== Zea mays LOC100191456 – T-complex protein 1 subunit delta ==

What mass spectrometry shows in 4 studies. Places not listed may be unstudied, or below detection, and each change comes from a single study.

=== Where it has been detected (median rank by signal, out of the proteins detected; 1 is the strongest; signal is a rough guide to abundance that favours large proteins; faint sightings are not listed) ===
* root: rank 580 of 1600 (2 studies, 480 to 680)
* root (Zea mays with Herbaspirillum seropedicae): rank 620 of 1000 (1 study)
* embryo: rank 990 of 1700 (1 study)